Signal sequence receptor alpha chain (NCU01146), Neurospora crassa

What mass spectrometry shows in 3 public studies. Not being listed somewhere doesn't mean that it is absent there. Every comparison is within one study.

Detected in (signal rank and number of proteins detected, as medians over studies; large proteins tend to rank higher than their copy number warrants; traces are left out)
- mycelium	rank 1200 of 3600 (1 study)
- cultured cells	rank 1300 of 3200 (2 studies, 1100 to 1600)
- conidia	rank 1500 of 3600 (1 study)